BBIP1 – BBSome-interacting protein 1 in Homo sapiens

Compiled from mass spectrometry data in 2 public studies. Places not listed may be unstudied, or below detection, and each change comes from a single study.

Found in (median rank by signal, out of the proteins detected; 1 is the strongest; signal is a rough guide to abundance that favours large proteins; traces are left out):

- induced pluripotent stem cells: no. 5400 of 7900 (1 study)

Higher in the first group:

- day 8 vs day 0 of neuronal induction, 2D culture — human ReNcell neural stem cells differentiated into neurons — 2.2-fold (n=2)
- day 18 vs day 0 of neuronal induction, 2D culture — human ReNcell neural stem cells differentiated into neurons — 2.1-fold (n=2)
- day 3 vs day 0 of neuronal induction, 3D culture — human ReNcell neural stem cells differentiated into neurons — 1.7-fold (n=2)
- day 8 vs day 0 of neuronal induction, 3D culture — human ReNcell neural stem cells differentiated into neurons — 1.8-fold (n=2)
- day 18 vs day 0 of neuronal induction, 3D culture — human ReNcell neural stem cells differentiated into neurons — 1.8-fold (n=2)